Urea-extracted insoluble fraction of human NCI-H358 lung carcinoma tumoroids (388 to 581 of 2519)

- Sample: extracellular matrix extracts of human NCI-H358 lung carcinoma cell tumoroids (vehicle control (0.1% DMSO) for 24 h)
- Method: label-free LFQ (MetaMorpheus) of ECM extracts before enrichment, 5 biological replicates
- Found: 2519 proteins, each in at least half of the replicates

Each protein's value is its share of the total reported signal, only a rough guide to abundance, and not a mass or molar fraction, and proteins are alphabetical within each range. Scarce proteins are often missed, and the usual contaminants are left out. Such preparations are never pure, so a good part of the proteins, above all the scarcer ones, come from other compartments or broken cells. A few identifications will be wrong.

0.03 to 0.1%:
gene	name
ACLY	ATP-citrate synthase
ACTB	Actin, cytoplasmic 1
AGR2	Anterior gradient protein 2 homolog
ANXA5	Annexin A5
APOO	MICOS complex subunit MIC26
AQR	RNA helicase aquarius
ARPC4	Actin-related protein 2/3 complex subunit 4
ATAD1	Outer mitochondrial transmembrane helix translocase
ATP1B1	Sodium/potassium-transporting ATPase subunit beta-1
ATP5ME	ATP synthase F(0) complex subunit e, mitochondrial
ATP5PD	ATP synthase peripheral stalk subunit d, mitochondrial
ATP5PO	ATP synthase peripheral stalk subunit OSCP, mitochondrial
AUP1	Lipid droplet-regulating VLDL assembly factor AUP1
BCAM	Basal cell adhesion molecule
BCAP31	B-cell receptor-associated protein 31
BICD1	Protein bicaudal D homolog 1
CACNA2D1	Voltage-dependent calcium channel subunit alpha-2/delta-1
CAD	Multifunctional protein CAD
CAND1	Cullin-associated NEDD8-dissociated protein 1
CAPN1	Calpain-1 catalytic subunit
CAPZA1	F-actin-capping protein subunit alpha-1
CARD19	Caspase recruitment domain-containing protein 19
CBX5	Chromobox protein homolog 5
CCT2	T-complex protein 1 subunit beta
CD9	CD9 antigen
CEACAM5	Cell adhesion molecule CEACAM5
CFL1	Cofilin-1
CHCHD6	MICOS complex subunit MIC25
COL12A1	Collagen alpha-1(XII) chain
CRNKL1	Crooked neck-like protein 1
CSTB	Cystatin-B
CTSA	Lysosomal protective protein
CYB5R3	NADH-cytochrome b5 reductase 3
DDX21	Nucleolar RNA helicase 2
DDX27	Probable ATP-dependent RNA helicase DDX27
DEK	Protein DEK
DLAT	Dihydrolipoyllysine-residue acetyltransferase component of pyruvate dehydrogenase complex, mitochondrial
DSC2	Desmocollin-2
DYNC1H1	Cytoplasmic dynein 1 heavy chain 1
EIF2S1	Eukaryotic translation initiation factor 2 subunit 1
EIF2S3	Eukaryotic translation initiation factor 2 subunit 3
EIF3A	Eukaryotic translation initiation factor 3 subunit A
EIF4A1	Eukaryotic initiation factor 4A-I
EIF6	Eukaryotic translation initiation factor 6
EMC1	ER membrane protein complex subunit 1
EML6	Echinoderm microtubule-associated protein-like 6
EPCAM	Epithelial cell adhesion molecule
ERGIC1	Endoplasmic reticulum-Golgi intermediate compartment protein 1
ERLIN2	Erlin-2
ESRP1	Epithelial splicing regulatory protein 1
FBN1	Fibrillin-1
FKBP4	Peptidyl-prolyl cis-trans isomerase FKBP4
FUBP3	Far upstream element-binding protein 3
FUS	RNA-binding protein FUS
G3BP1	Ras GTPase-activating protein-binding protein 1
GDAP1	Ganglioside-induced differentiation-associated protein 1
GFPT1	Glutamine--fructose-6-phosphate aminotransferase [isomerizing] 1
GLB1	Beta-galactosidase
GLUD1	Glutamate dehydrogenase 1, mitochondrial
GPD2	Glycerol-3-phosphate dehydrogenase, mitochondrial
GTF2I	General transcription factor II-I
H2AC21	Histone H2A type 2-B
HADHB	Trifunctional enzyme subunit beta, mitochondrial
HDGF	Hepatoma-derived growth factor
HM13	Signal peptide peptidase
HMGB1	High mobility group protein B1
HNRNPU	Heterogeneous nuclear ribonucleoprotein U
HP1BP3	Heterochromatin protein 1-binding protein 3
HSPA5	Endoplasmic reticulum chaperone BiP
HSPH1	Heat shock protein 105 kDa
IARS1	Isoleucine--tRNA ligase, cytoplasmic
IMPDH2	Inosine-5'-monophosphate dehydrogenase 2
ITGA6	Integrin alpha-6
ITGAV	Integrin alpha-V
ITGB1	Integrin beta-1
KHSRP	Far upstream element-binding protein 2
L1RE1	LINE-1 retrotransposable element ORF1 protein
LAMA3	Laminin subunit alpha-3
LAMA5	Laminin subunit alpha-5
LAMB3	Laminin subunit beta-3
LAMC1	Laminin subunit gamma-1
LAMP1	Lysosome-associated membrane glycoprotein 1
LAMTOR1	Ragulator complex protein LAMTOR1
LAP3	Cytosol aminopeptidase
LDHA	L-lactate dehydrogenase A chain
LMAN1	Protein ERGIC-53
LMAN2	Vesicular integral-membrane protein VIP36
LTA4H	Leukotriene A-4 hydrolase
MAGT1	Dolichyl-diphosphooligosaccharide--protein glycosyltransferase subunit MAGT1
MAK16	Protein MAK16 homolog
MARCKSL1	MARCKS-related protein
MARS1	Methionine--tRNA ligase, cytoplasmic
MCM5	DNA replication licensing factor MCM5
MFF	Mitochondrial fission factor
MFSD10	Major facilitator superfamily domain-containing protein 10
MGST3	Glutathione S-transferase 3, mitochondrial
MIF	Macrophage migration inhibitory factor
MME	Neprilysin
MOGS	Mannosyl-oligosaccharide glucosidase
MRPL15	Large ribosomal subunit protein uL15m
MRPL18	Large ribosomal subunit protein uL18m
MSN	Moesin
MTFP1	Mitochondrial fission process protein 1
MTX2	Metaxin-2
MYO1C	Unconventional myosin-Ic
NAT10	RNA cytidine acetyltransferase
NCLN	BOS complex subunit NCLN
NDUFA12	NADH dehydrogenase [ubiquinone] 1 alpha subcomplex subunit 12
NDUFA13	NADH dehydrogenase [ubiquinone] 1 alpha subcomplex subunit 13
NDUFA2	NADH dehydrogenase [ubiquinone] 1 alpha subcomplex subunit 2
NDUFA5	NADH dehydrogenase [ubiquinone] 1 alpha subcomplex subunit 5
NDUFA6	NADH dehydrogenase [ubiquinone] 1 alpha subcomplex subunit 6
NDUFA7	NADH dehydrogenase [ubiquinone] 1 alpha subcomplex subunit 7
NDUFA8	NADH dehydrogenase [ubiquinone] 1 alpha subcomplex subunit 8
NDUFS6	NADH dehydrogenase [ubiquinone] iron-sulfur protein 6, mitochondrial
NDUFV2	NADH dehydrogenase [ubiquinone] flavoprotein 2, mitochondrial
NHP2	H/ACA ribonucleoprotein complex subunit 2
NOP2	28S rRNA (cytosine(4447)-C(5))-methyltransferase
NPEPPS	Puromycin-sensitive aminopeptidase
NQO1	NAD(P)H dehydrogenase [quinone] 1
P4HB	Protein disulfide-isomerase
PAICS	Bifunctional phosphoribosylaminoimidazole carboxylase/phosphoribosylaminoimidazole succinocarboxamide synthetase
PARK7	Parkinson disease protein 7
PFN1	Profilin-1
PHGDH	D-3-phosphoglycerate dehydrogenase
PPP2R1A	Serine/threonine-protein phosphatase 2A 65 kDa regulatory subunit A alpha isoform
PRKAR2A	cAMP-dependent protein kinase type II-alpha regulatory subunit
PROM2	Prominin-2
PSMD5	26S proteasome non-ATPase regulatory subunit 5
PTMA	Prothymosin alpha
RAB6A	Ras-related protein Rab-6A
RCC1	Regulator of chromosome condensation
ROMO1	Reactive oxygen species modulator 1
RPL12	Large ribosomal subunit protein uL11
RPL14	Large ribosomal subunit protein eL14
RPL22	Large ribosomal subunit protein eL22
RPL36	Large ribosomal subunit protein eL36
RPL36AL	Ribosomal protein eL42-like
RPS10	Small ribosomal subunit protein eS10
RPS17	Small ribosomal subunit protein eS17
RPS24	Small ribosomal subunit protein eS24
RPS29	Small ribosomal subunit protein uS14
RPS5	Small ribosomal subunit protein uS7
SCAMP2	Secretory carrier-associated membrane protein 2
SCRIB	Protein scribble homolog
SEC61A1	Protein transport protein Sec61 subunit alpha isoform 1
SEC61B	Protein transport protein Sec61 subunit beta
SERPINH1	Serpin H1
SET	Protein SET
SF3B2	Splicing factor 3B subunit 2
SHMT2	Serine hydroxymethyltransferase, mitochondrial
SLC16A3	Monocarboxylate transporter 4
SLC25A12	Electrogenic aspartate/glutamate antiporter SLC25A12, mitochondrial
SLC25A20	Mitochondrial carnitine/acylcarnitine carrier protein
SLC25A4	ADP/ATP translocase 1
SLC7A5	Large neutral amino acids transporter small subunit 1
SNRNP40	U5 small nuclear ribonucleoprotein 40 kDa protein
SNRNP70	U1 small nuclear ribonucleoprotein 70 kDa
SNRPA1	U2 small nuclear ribonucleoprotein A'
SNRPF	Small nuclear ribonucleoprotein F
SPCS2	Signal peptidase complex subunit 2
SRP14	Signal recognition particle 14 kDa protein
SRSF10	Serine/arginine-rich splicing factor 10
SRSF2	Serine/arginine-rich splicing factor 2
SRSF6	Serine/arginine-rich splicing factor 6
SRSF7	Serine/arginine-rich splicing factor 7
SSBP1	Single-stranded DNA-binding protein, mitochondrial
SSR4	Translocon-associated protein subunit delta
ST13	Hsc70-interacting protein
STAG1	Cohesin subunit SA-1
STAG2	Cohesin subunit SA-2
SUN2	SUN domain-containing protein 2
SYNCRIP	Heterogeneous nuclear ribonucleoprotein Q
SYTL1	Synaptotagmin-like protein 1
TAF15	TATA-binding protein-associated factor 2N
TALDO1	Transaldolase
TARS1	Threonine--tRNA ligase 1, cytoplasmic
TBL3	Transducin beta-like protein 3
TFAM	Transcription factor A, mitochondrial
TMEM256	Transmembrane protein 256
TMPO	Lamina-associated polypeptide 2, isoforms beta/gamma
TOMM22	Mitochondrial import receptor subunit TOM22 homolog
TUBB3	Tubulin beta-3 chain
TUBB4A	Tubulin beta-4A chain
UGDH	UDP-glucose 6-dehydrogenase
UQCR10	Cytochrome b-c1 complex subunit 9
UQCRH	Cytochrome b-c1 complex subunit 6, mitochondrial
UTP18	U3 small nucleolar RNA-associated protein 18 homolog
VARS1	Valine--tRNA ligase
WDR74	WD repeat-containing protein 74
XRN2	5'-3' exoribonuclease 2
YWHAB	14-3-3 protein beta/alpha
ZCCHC3	Zinc finger CCHC domain-containing protein 3
ZNF638	Zinc finger protein 638